Chlorocebus sabaeus CTNNBL1 (DUF1716 domain-containing protein)

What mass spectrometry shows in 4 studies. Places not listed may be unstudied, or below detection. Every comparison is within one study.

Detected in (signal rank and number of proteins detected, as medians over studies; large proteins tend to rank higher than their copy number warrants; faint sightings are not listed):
• COS-7 cells  no. 1100 of 7900 (1 study)
• Vero E6 cells (Chlorocebus sabaeus with Severe acute respiratory syndrome coronavirus 2)  no. 1400 of 4400 (3 studies, 750 to 3700)
• Vero E6 cells  no. 2200 of 5100 (2 studies, 620 to 3700)